## Lipid changes in mouse bone marrow-derived macrophages after 48 h of TLR2 stimulation

Macrophages differentiated from C57BL/6J mouse bone marrow were treated for 48 h with a TLR2 ligand and compared with macrophages that had only a medium change 48 h earlier. TLR2 senses bacterial lipoproteins and signals through MyD88 to drive an inflammatory program. Lipids were quantified per cell by targeted direct-infusion mass spectrometry.

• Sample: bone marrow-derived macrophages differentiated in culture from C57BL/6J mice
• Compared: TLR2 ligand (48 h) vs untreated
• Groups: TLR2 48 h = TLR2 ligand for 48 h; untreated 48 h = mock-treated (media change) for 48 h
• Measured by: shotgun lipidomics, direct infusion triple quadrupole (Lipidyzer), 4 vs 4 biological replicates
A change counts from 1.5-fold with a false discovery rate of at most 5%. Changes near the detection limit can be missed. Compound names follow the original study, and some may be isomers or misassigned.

Of 599 compounds tested, 373 were higher and 22 lower in “TLR2 48 h” than in “untreated 48 h”.

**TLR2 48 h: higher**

| Compound | Fold | q |
| --- | --- | --- |
| TG 16:0_31:1 | 15× | 1e-10 |
| TG 16:0_31:0 | 14× | 3e-11 |
| TG 14:0_33:1 | 14× | 4e-11 |
| TG 14:0_32:1 | 12× | 3e-11 |
| TG 14:0_32:0 | 12× | 3e-11 |
| TG 14:0_30:0 | 11× | 8e-10 |
| TG 18:1_31:0 | 11× | 4e-11 |
| TG 16:0_33:1 | 11× | 4e-11 |
| TG 16:0_30:1 | 9.9× | 7e-11 |
| TG 16:0_30:0 | 9.9× | 5e-11 |
| TG 18:1_31:1 | 9.1× | 8e-10 |
| TG 16:1_30:0 | 9× | 4e-09 |
| PE 16:0/16:1 | 8.9× | 3e-11 |
| TG 14:0_33:0 | 8.9× | 7e-10 |
| TG 14:0_34:1 | 8.8× | 3e-11 |
| TG 14:0_31:0 | 8.8× | 1e-08 |
| TG 14:0_35:2 | 8.7× | 2e-10 |
| TG 16:0_32:1 | 8.5× | 3e-11 |
| TG 18:1_30:0 | 8.5× | 5e-11 |
| PE 14:0/16:1 | 8.5× | 1e-10 |
| PC 16:0/14:1 | 8.2× | 2e-10 |
| TG 15:0_34:1 | 8.2× | 6e-11 |
| TG 16:0_33:2 | 8× | 7e-11 |
| TG 18:1_30:1 | 8× | 3e-10 |
| TG 15:0_32:1 | 7.9× | 6e-09 |
| TG 18:1_29:0 | 7.9× | 2e-10 |
| TG 14:0_35:1 | 7.8× | 6e-11 |
| TG 15:0_32:0 | 7.7× | 2e-10 |
| TG 20:1_30:0 | 7.6× | 1e-08 |
| TG 16:1_32:1 | 7.3× | 2e-10 |
| PE 18:0/14:1 | 7.3× | 8e-09 |
| TG 16:0_32:2 | 7.3× | 4e-09 |
| TG 16:0_33:0 | 7× | 1e-10 |
| TG 18:0_31:0 | 7× | 6e-10 |
| TG 14:0_34:2 | 6.7× | 1e-10 |
| TG 16:1_32:0 | 6.7× | 1e-10 |
| TG 16:1_33:1 | 6.7× | 7e-11 |
| TG 15:0_34:0 | 6.6× | 1e-10 |
| TG 14:0_34:0 | 6.6× | 8e-11 |
| TG 16:0_32:0 | 6.5× | 3e-11 |
| TG 16:1_31:0 | 6.5× | 3e-10 |
| TG 18:1_33:1 | 6.3× | 6e-11 |
| TG 16:0_29:0 | 6.2× | 5e-09 |
| TG 18:0_30:0 | 6.1× | 7e-11 |
| TG 18:1_32:1 | 6× | 7e-11 |
| PE O-16:0/16:1 | 6× | 1e-10 |
| PE 17:0/16:1 | 5.8× | 2e-08 |
| PE 14:0/18:1 | 5.6× | 1e-10 |
| TG 16:1_34:1 | 5.6× | 6e-11 |
| PC 14:0/14:0 | 5.6× | 3e-11 |
| TG 16:1_34:2 | 5.5× | 5e-09 |
| TG 18:1_28:0 | 5.4× | 2e-08 |
| HexCer 18:1;O2/16:0 | 5.4× | 3e-11 |
| PE 18:0/16:1 | 5.4× | 2e-10 |
| PE P-16:0/16:1 | 5.4× | 5e-11 |
| TG 15:0_36:2 | 5.4× | 2e-08 |
| TG 16:0_34:2 | 5.3× | 1e-10 |
| TG 16:0_34:1 | 5.3× | 4e-11 |
| TG 20:1_32:1 | 5.3× | 2e-10 |
| PE 16:0/20:5 | 5.1× | 6e-07 |
| TG 14:0_36:2 | 5.1× | 2e-08 |
| TG 16:1_33:0 | 5.1× | 8e-09 |
| PE 18:1/16:1 | 5.1× | 3e-11 |
| TG 18:0_33:1 | 5× | 2e-10 |
| PE O-16:0/16:0 | 5× | 9e-10 |
| TG 18:1_33:0 | 5× | 7e-10 |
| TG 16:0_35:1 | 5× | 3e-10 |
| PE 16:0/14:0 | 4.9× | 1e-09 |
| TG 17:0_32:1 | 4.9× | 7e-10 |
| TG 18:1_32:0 | 4.9× | 7e-11 |
| PC 18:1/14:1 | 4.9× | 1e-08 |
| TG 18:1_32:2 | 4.8× | 5e-10 |
| TG 15:0_36:1 | 4.8× | 8e-10 |
| TG 15:0_34:2 | 4.7× | 4e-08 |
| TG 20:1_32:0 | 4.6× | 7e-10 |
| Hex2Cer 16:0 | 4.6× | 5e-10 |
| TG 18:0_30:1 | 4.6× | 6e-09 |
| TG 16:0_35:2 | 4.6× | 3e-10 |
| TG 14:0_36:1 | 4.6× | 9e-10 |
| PE 14:0/18:2 | 4.5× | 4e-08 |
| DG 14:0_16:0 | 4.5× | 4e-08 |
| PE O-16:0/18:0 | 4.5× | 2e-08 |
| TG 18:0_32:1 | 4.4× | 3e-10 |
| TG 17:0_32:0 | 4.4× | 6e-09 |
| TG 14:0_38:2 | 4.4× | 4e-08 |
| PE O-18:0/16:1 | 4.3× | 5e-10 |
| TG 14:0_36:0 | 4.3× | 5e-09 |
| TG 18:0_33:0 | 4.3× | 7e-10 |
| PE O-16:0/18:1 | 4.3× | 3e-10 |
| PE 16:0/18:2 | 4.2× | 6e-11 |
| TG 16:1_35:2 | 4.1× | 1e-08 |
| PE 14:0/20:4 | 4.1× | 2e-10 |
| PE 16:0/18:1 | 4.1× | 6e-11 |
| DG 16:0_16:0 | 4× | 1e-08 |
| TG 20:0_32:0 | 4× | 4e-09 |
| HexCer with a 24:1 acyl chain | 4× | 3e-11 |
| PE P-18:1/16:1 | 4× | 2e-10 |
| HexCer with a 22:1 acyl chain | 3.9× | 2e-10 |
| TG 16:0_36:7 | 3.9× | 4e-09 |
| TG 18:1_34:1 | 3.9× | 2e-10 |
| PE P-14:0/18:1 | 3.9× | 7e-10 |
| TG 15:0_30:0 | 3.8× | 1e-07 |
| TG 16:0_36:2 | 3.8× | 2e-10 |
| TG 18:0_32:2 | 3.8× | 4e-08 |
| TG 16:1_34:0 | 3.8× | 4e-09 |
| TG 18:1_34:2 | 3.7× | 2e-10 |
| Hex2Cer 24:1 | 3.7× | 6e-10 |
| HexCer with a 26:1 acyl chain | 3.7× | 7e-09 |
| TG 16:1_36:2 | 3.7× | 6e-10 |
| TG 16:0_34:0 | 3.7× | 2e-10 |
| PC 14:0/16:1 | 3.7× | 2e-10 |
| PE 15:0/18:1 | 3.7× | 4e-08 |
| HexCer with a 26:0 acyl chain | 3.7× | 7e-09 |
| PE 16:0/20:4 | 3.7× | 3e-11 |
| PE 16:0/17:0 | 3.6× | 2e-06 |
| TG 16:0_40:2 | 3.6× | 5e-09 |
| TG 18:0_32:0 | 3.6× | 5e-10 |
| TG 16:1_35:1 | 3.6× | 5e-09 |
| PE 16:0/16:0 | 3.6× | 8e-10 |
| PE 17:0/18:2 | 3.6× | 1e-07 |
| PE 18:1/14:1 | 3.5× | 3e-10 |
| TG 16:0_35:0 | 3.5× | 8e-09 |
| PC 15:0/16:1 | 3.5× | 7e-10 |
| TG 17:0_34:1 | 3.5× | 6e-10 |
| PE 18:0/14:0 | 3.4× | 3e-08 |
| PE P-16:0/18:1 | 3.4× | 2e-10 |
| TG 12:0_32:1 | 3.3× | 3e-05 |
| PC 17:0/16:1 | 3.3× | 8e-09 |
| TG 20:1_34:1 | 3.3× | 9e-10 |
| PC 16:0/12:0 | 3.3× | 2e-08 |
| PC 14:0/18:1 | 3.3× | 9e-11 |
| PE P-18:0/16:1 | 3.2× | 1e-09 |
| PE 18:0/16:0 | 3.2× | 4e-09 |
| PE O-16:0/20:1 | 3.2× | 5e-09 |
| TG 16:0_37:1 | 3.2× | 5e-09 |
| TG 18:1_34:6 | 3.2× | 2e-06 |
| HexCer with a 24:0 acyl chain | 3.2× | 6e-11 |
| PE 18:1/18:2 | 3.1× | 6e-11 |
| PE 18:1/18:1 | 3.1× | 2e-10 |
| TG 20:0_34:1 | 3.1× | 1e-08 |
| PC 16:0/16:1 | 3.1× | 3e-11 |
| PE 15:0/22:5 | 3.1× | 1e-06 |
| PE 18:1/18:3 | 3.1× | 7e-08 |
| PE P-16:1/18:1 | 3.1× | 9e-10 |
| TG 17:0_34:0 | 3.1× | 2e-08 |
| TG 16:0_38:2 | 3.1× | 5e-09 |
| PE P-16:0/18:0 | 3× | 7e-10 |
| PC 18:1/16:1 | 3× | 7e-11 |
| TG 16:0_36:1 | 3× | 6e-10 |
| TG 18:2_32:1 | 3× | 6e-08 |
| TG 16:0_34:3 | 2.9× | 4e-07 |
| TG 16:1_36:1 | 2.9× | 7e-09 |
| PE 18:0/15:0 | 2.9× | 2e-07 |
| TG 16:0_37:2 | 2.9× | 1e-07 |
| TG 18:1_35:0 | 2.9× | 8e-09 |
| PC 12:0/18:1 | 2.9× | 2e-08 |
| TG 16:0_38:0 | 2.9× | 4e-07 |
| PE 16:0/22:5 | 2.9× | 3e-07 |
| PE P-18:0/18:0 | 2.9× | 6e-09 |
| TG 17:0_34:2 | 2.8× | 3e-06 |
| Cer 18:0;O2/16:0 | 2.8× | 5e-08 |
| TG 16:0_38:1 | 2.8× | 9e-09 |
| HexCer 18:1;O2/18:0 | 2.8× | 4e-09 |
| PE O-16:0/18:2 | 2.8× | 1e-08 |
| PE 18:1/20:5 | 2.8× | 9e-06 |
| PE 16:0/20:1 | 2.8× | 2e-08 |
| TG 12:0_34:2 | 2.8× | 4e-07 |
| PE O-18:0/18:1 | 2.8× | 5e-09 |
| PC 18:0/16:1 | 2.8× | 1e-10 |
| DG 16:1_18:1 | 2.8× | 8e-08 |
| TG 18:1_35:1 | 2.8× | 9e-09 |
| DG 16:0_16:1 | 2.7× | 1e-07 |
| PE 17:0/18:1 | 2.7× | 8e-08 |
| PE P-16:0/18:2 | 2.7× | 3e-10 |
| PE 16:0/22:4 | 2.7× | 3e-09 |
| PE 16:0/20:3 | 2.7× | 4e-09 |
| LPE 16:0 | 2.7× | 2e-09 |
| TG 20:1_34:2 | 2.7× | 1e-07 |
| TG 18:0_34:2 | 2.7× | 1e-08 |
| TG 16:0_40:1 | 2.7× | 4e-08 |
| TG 16:0_37:0 | 2.7× | 5e-06 |
| PC 14:0/18:2 | 2.7× | 1e-08 |
| HexCer with a 22:0 acyl chain | 2.6× | 2e-10 |
| TG 18:1_34:0 | 2.6× | 3e-09 |
| PE P-18:1/18:1 | 2.6× | 7e-10 |
| PE 18:0/18:3 | 2.6× | 6e-08 |
| PC 16:0/14:0 | 2.6× | 1e-10 |
| DG 14:0_18:1 | 2.6× | 1e-07 |
| TG 16:1_36:7 | 2.6× | 4e-06 |
| TG 18:0_34:1 | 2.6× | 9e-09 |
| PC 18:0/12:0 | 2.6× | 1e-08 |
| TG 18:2_32:0 | 2.6× | 7e-08 |
| PE 16:0/22:1 | 2.6× | 5e-07 |
| PE 18:2/14:1 | 2.6× | 2e-07 |
| TG 16:0_36:0 | 2.6× | 2e-08 |
| PE 17:0/20:4 | 2.6× | 4e-08 |
| PE P-16:0/20:1 | 2.6× | 5e-09 |
| TG 22:6_33:1 | 2.6× | 2e-06 |
| TG 22:5_30:0 | 2.6× | 0.0002 |
| Hex2Cer 24:0 | 2.6× | 4e-08 |
| Cer 18:1;O2/26:1 | 2.6× | 4e-08 |
| Cer 18:0;O2/22:0 | 2.5× | 8e-07 |
| Cer 18:1;O2/22:1 | 2.5× | 6e-09 |
| PE 17:0/20:3 | 2.5× | 4e-06 |
| PE 18:2/16:1 | 2.5× | 6e-09 |
| TG 18:1_37:1 | 2.5× | 8e-07 |
| PE 18:0/18:2 | 2.4× | 5e-10 |
| PC 14:0/20:1 | 2.4× | 4e-08 |
| DG 16:1_18:0 | 2.4× | 5e-06 |
| TG 12:0_34:1 | 2.4× | 3e-07 |
| TG 18:1_36:2 | 2.4× | 9e-09 |
| Cer 18:1;O2/16:0 | 2.4× | 7e-10 |
| TG 16:1_38:2 | 2.4× | 3e-06 |
| PC 20:0/16:1 | 2.4× | 5e-06 |
| PE 18:0/18:1 | 2.4× | 2e-09 |
| TG 17:0_36:2 | 2.4× | 3e-07 |
| PE 18:0/17:0 | 2.4× | 2e-06 |
| PE P-18:0/18:1 | 2.4× | 2e-09 |
| DG 18:0_18:1 | 2.4× | 1e-06 |
| LPE 16:1 | 2.3× | 5e-08 |
| PE P-16:0/16:0 | 2.3× | 7e-08 |
| PE 16:0/22:6 | 2.3× | 2e-08 |
| PE 17:0/22:6 | 2.3× | 1e-07 |
| TG 12:0_36:4 | 2.3× | 4e-07 |
| PC 16:0/18:1 | 2.3× | 2e-10 |
| PE 18:1/20:4 | 2.3× | 8e-10 |
| TG 16:0_36:3 | 2.3× | 3e-07 |
| TG 16:0_36:4 | 2.3× | 2e-06 |
| Cer 18:0;O2/24:0 | 2.3× | 1e-05 |
| PE O-18:0/18:2 | 2.3× | 8e-08 |
| TG 18:0_35:1 | 2.3× | 1e-06 |
| HexCer 18:1;O2/20:0 | 2.3× | 1e-08 |
| TG 20:0_36:2 | 2.3× | 4e-07 |
| PE P-18:1/18:2 | 2.3× | 6e-09 |
| TG 20:4_32:0 | 2.3× | 1e-06 |
| DG 16:0_18:1 | 2.3× | 9e-08 |
| PE 14:0/22:4 | 2.3× | 9e-05 |
| PE P-18:1/20:1 | 2.3× | 6e-08 |
| TG 20:1_34:0 | 2.3× | 2e-07 |
| PE 14:0/20:3 | 2.2× | 2e-06 |
| PE P-18:1/18:0 | 2.2× | 1e-07 |
| PE O-18:0/18:0 | 2.2× | 2e-06 |
| TG 14:1_34:1 | 2.2× | 3e-06 |
| Cer 18:1;O2/18:0 | 2.2× | 5e-08 |
| PE 16:0/20:2 | 2.2× | 1e-07 |
| PC 16:0/18:3 | 2.2× | 2e-06 |
| TG 18:1_40:1 | 2.2× | 3e-06 |
| TG 17:0_36:1 | 2.2× | 5e-07 |
| PE 18:0/20:5 | 2.2× | 2e-05 |
| PE 17:0/22:5 | 2.2× | 8e-07 |
| TG 16:1_36:0 | 2.2× | 8e-06 |
| TG 20:2_32:1 | 2.2× | 1e-05 |
| TG 18:1_36:1 | 2.1× | 4e-08 |
| TG 22:5_36:4 | 2.1× | 8e-06 |
| Cer 18:1;O2/20:0 | 2.1× | 1e-06 |
| DG 18:1_22:4 | 2.1× | 5e-06 |
| TG 18:1_40:2 | 2.1× | 2e-05 |
| Cer 18:1;O2/22:0 | 2.1× | 4e-07 |
| PE 18:1/20:1 | 2.1× | 1e-07 |
| TG 20:1_36:2 | 2.1× | 5e-06 |
| TG 22:6_32:1 | 2× | 2e-05 |
| PC 18:0/20:1 | 2× | 1e-07 |
| TG 12:0_36:3 | 2× | 4e-05 |
| PC 15:0/18:1 | 2× | 2e-08 |
| TG 18:2_34:1 | 2× | 6e-06 |
| TG 18:1_37:2 | 2× | 2e-06 |
| Cer 18:1;O2/24:0 | 2× | 3e-09 |
| LPE 18:2 | 2× | 3e-06 |
| DG 18:1_18:1 | 2× | 2e-06 |
| TG 18:2_34:2 | 2× | 0.0003 |
| PC 16:0/18:2 | 2× | 7e-10 |
| PC 16:0/20:5 | 2× | 2e-07 |
| PE 17:0/22:4 | 2× | 4e-06 |
| TG 20:2_32:0 | 2× | 1e-05 |
| PE O-16:0/20:2 | 2× | 3e-07 |
| PE 18:2/20:1 | 2× | 2e-05 |
| PE O-16:0/22:1 | 1.9× | 3e-06 |
| PE P-18:0/16:0 | 1.9× | 5e-07 |
| TG 16:0_37:3 | 1.9× | 3e-05 |
| TG 18:1_38:2 | 1.9× | 7e-07 |
| PE P-18:1/20:5 | 1.9× | 5e-05 |
| DG 16:0_18:0 | 1.9× | 2e-05 |
| CE 15:0 | 1.9× | 5e-05 |
| TG 12:0_36:2 | 1.9× | 2e-05 |
| TG 18:1_38:0 | 1.9× | 5e-06 |
| PE 18:1/22:5 | 1.9× | 2e-05 |
| LPE 18:1 | 1.9× | 5e-07 |
| TG 18:0_34:0 | 1.9× | 3e-07 |
| PE P-18:1/16:0 | 1.9× | 1e-07 |
| TG 20:3_32:1 | 1.9× | 0.0003 |
| TG 16:0_38:5 | 1.9× | 4e-05 |
| TG 17:0_30:0 | 1.9× | 9e-06 |
| PC 18:1/20:1 | 1.9× | 2e-07 |
| PE O-18:0/16:0 | 1.9× | 2e-06 |
| Cer 18:1;O2/14:0 | 1.9× | 1e-05 |
| PC 16:0/20:1 | 1.9× | 4e-08 |
| TG 18:1_34:3 | 1.9× | 0.0006 |
| TG 20:1_36:1 | 1.8× | 7e-06 |
| PC 18:2/16:1 | 1.8× | 4e-08 |
| PC 20:0/18:1 | 1.8× | 2e-06 |
| PC 16:0/22:1 | 1.8× | 0.002 |
| CE 16:1 | 1.8× | 8e-05 |
| TG 16:1_36:3 | 1.8× | 6e-05 |
| TG 18:1_36:0 | 1.8× | 2e-06 |
| PE P-16:0/22:1 | 1.8× | 2e-06 |
| CE 14:0 | 1.8× | 6e-05 |
| PC 18:0/14:0 | 1.8× | 6e-07 |
| TG 12:0_34:0 | 1.8× | 0.0004 |
| PE P-16:0/18:3 | 1.8× | 2e-05 |
| TG 20:4_32:1 | 1.8× | 0.004 |
| CE 18:2 | 1.8× | 0.0008 |
| PC 18:0/18:1 | 1.8× | 2e-08 |
| TG 16:0_38:6 | 1.7× | 9e-05 |
| PC 17:0/18:1 | 1.7× | 5e-07 |
| TG 18:0_36:2 | 1.7× | 1e-06 |
| PE P-18:1/18:3 | 1.7× | 8e-06 |
| PE P-18:0/20:1 | 1.7× | 2e-06 |
| PE P-18:0/18:2 | 1.7× | 1e-06 |
| PE 18:1/20:3 | 1.7× | 8e-07 |
| PE P-16:0/20:2 | 1.7× | 3e-07 |
| PE 18:1/22:4 | 1.7× | 2e-06 |
| TG 16:0_37:4 | 1.7× | 0.0004 |
| Cer 18:0;O2/24:1 | 1.7× | 6e-06 |
| TG 18:0_36:0 | 1.7× | 2e-05 |
| LPE 17:0 | 1.7× | 3e-05 |
| PC 14:0/20:2 | 1.7× | 3e-05 |
| TG 18:2_34:0 | 1.7× | 6e-05 |
| PE P-18:2/18:2 | 1.7× | 0.0006 |
| PE 18:1/22:1 | 1.7× | 0.0001 |
| PE 18:0/22:5 | 1.7× | 9e-06 |
| CE 16:0 | 1.7× | 0.0002 |
| PE 18:1/22:6 | 1.7× | 5e-06 |
| DG 18:1_20:1 | 1.6× | 0.002 |
| FA 14:0 | 1.6× | 3e-07 |
| PE 18:0/18:0 | 1.6× | 2e-06 |
| PC 15:0/18:2 | 1.6× | 0.0002 |
| TG 18:1_36:4 | 1.6× | 8e-05 |
| PE P-18:1/20:2 | 1.6× | 1e-06 |
| PE 18:0/20:4 | 1.6× | 1e-08 |
| PE 18:0/20:1 | 1.6× | 1e-05 |
| TG 20:2_34:1 | 1.6× | 0.0002 |
| PC 18:1/18:1 | 1.6× | 2e-08 |
| TG 22:4_32:0 | 1.6× | 0.0002 |
| PE 18:0/22:4 | 1.6× | 3e-08 |
| TG 16:0_38:4 | 1.6× | 0.0006 |
| TG 22:6_32:0 | 1.6× | 0.0004 |
| PE O-18:0/20:5 | 1.6× | 0.007 |
| FA 16:1 | 1.6× | 5e-07 |
| TG 20:4_34:1 | 1.6× | 0.0004 |
| PE P-18:1/22:1 | 1.6× | 2e-05 |
| DG 18:0_22:6 | 1.6× | 8e-05 |
| TG 20:3_32:0 | 1.6× | 0.0002 |
| TG 22:5_32:1 | 1.6× | 0.0002 |
| LPC 14:0 | 1.6× | 0.0002 |
| PE O-18:0/20:1 | 1.5× | 0.0004 |
| TG 18:1_29:1 | 1.5× | 0.003 |
| LPC 16:1 | 1.5× | 0.0006 |
| FA 20:5 | 1.5× | 0.01 |
| PC 18:0/18:0 | 1.5× | 2e-06 |
| TG 18:0_36:1 | 1.5× | 3e-05 |
| TG 20:1_36:3 | 1.5× | 0.005 |
| PE P-16:0/22:4 | 1.5× | 2e-07 |
| DG 16:0_18:2 | 1.5× | 0.002 |
| TG 22:5_32:0 | 1.5× | 0.002 |
| TG 18:1_36:3 | 1.5× | 0.0002 |

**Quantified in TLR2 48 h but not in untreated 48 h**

| Name | Replicates detected |
| --- | --- |
| PE 15:0/16:1 | 4/4 |
| PC 18:0/14:1 | 4/4 |
| PE 16:0/14:1 | 4/4 |
| PE P-16:0/14:1 | 4/4 |
| PE 14:0/20:1 | 4/4 |
| PE P-14:0/18:0 | 4/4 |
| TG 16:0_28:0 | 4/4 |
| HexCer with a 20:1 acyl chain | 4/4 |

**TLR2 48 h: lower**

| Metabolite | Fold | q |
| --- | --- | --- |
| CE 22:5 | 3× | 3e-06 |
| LPC 20:4 | 3× | 5e-07 |
| PC 18:0/20:4 | 2× | 2e-08 |
| PC 18:2/20:3 | 2× | 0.0002 |
| CE 20:3 | 1.9× | 5e-05 |
| CE 20:1 | 1.7× | 0.003 |
| PC 18:2/20:4 | 1.7× | 5e-06 |
| PC 18:0/20:3 | 1.6× | 5e-06 |
| PC 18:1/20:4 | 1.6× | 6e-07 |
| FA 22:4 | 1.5× | 2e-06 |
| TG 18:1_40:5 | 1.5× | 0.0003 |
| TG 20:3_36:1 | 1.5× | 0.0001 |
| TG 18:0_38:3 | 1.5× | 0.001 |
| TG 18:0_40:6 | 1.5× | 0.0007 |
| TG 18:1_40:4 | 1.5× | 0.0007 |

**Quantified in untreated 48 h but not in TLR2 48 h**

| Compound | Replicates detected |
| --- | --- |
| PC 17:0/20:3 | 4/4 |
| PC 20:0/20:4 | 4/4 |
| PC 18:2/20:2 | 4/4 |
| CE 22:4 | 4/4 |
| LPC 20:3 | 4/4 |
| CE 24:1 | 4/4 |
| CE 24:0 | 4/4 |

Triacylglycerols built from short saturated and odd-numbered chains rise most, while arachidonate-containing phosphatidylcholines and some cholesteryl esters fall. Part of the large fold changes comes from these triacylglycerols declining in unstimulated cells between 24 and 48 h.